# TECTA – tubulin folding cofactor E-like in Sus scrofa

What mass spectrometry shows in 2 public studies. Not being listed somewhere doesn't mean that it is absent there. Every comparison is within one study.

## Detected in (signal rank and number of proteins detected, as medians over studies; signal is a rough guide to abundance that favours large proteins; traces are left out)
- liver	#2500 of 5600 (1 study)
- right atrium	#3300 of 5200 (1 study)
- left ventricle	#3500 of 5000 (1 study)
- left atrium	#3600 of 5200 (1 study)